Title: Effect of MiaA overexpression on the proteome of Escherichia coli UTI89

MiaA is the tRNA prenyltransferase that modifies adenosine-37 in tRNAs reading codons beginning with U. To raise its levels, uropathogenic E. coli UTI89 carried a plasmid expressing miaA from the IPTG-inducible tac promoter. It was compared with UTI89 carrying the empty vector, both grown in LB with 1 mM IPTG to mid-log phase.

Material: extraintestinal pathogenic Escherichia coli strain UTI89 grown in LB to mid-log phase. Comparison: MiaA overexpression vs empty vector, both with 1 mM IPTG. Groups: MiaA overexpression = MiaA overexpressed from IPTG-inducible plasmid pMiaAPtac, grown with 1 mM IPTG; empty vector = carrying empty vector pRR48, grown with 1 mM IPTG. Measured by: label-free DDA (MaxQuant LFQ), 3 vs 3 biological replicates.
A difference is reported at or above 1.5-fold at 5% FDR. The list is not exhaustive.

Of 1314 proteins tested, 1 was higher and 3 lower in “MiaA overexpression” than in “empty vector”.

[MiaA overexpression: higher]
miaA [Q1R389]; 1700×, 3/3 agree, q=0.0007

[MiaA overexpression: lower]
ldhA [Q1RC13]; 7.4×, 3/3 agree, q=0.0001
fdnG [Q1RBU7]; 1.8×, 3/3 agree, q=0.05
aspC [Q1RDS9]; 1.6×, 3/3 agree, q=0.02

MiaA rises enormously because in control cells it sits near the detection limit, so the exact fold is imprecise. Beyond MiaA itself, very few proteins shift. The largest is a fall in the fermentative D-lactate dehydrogenase LdhA.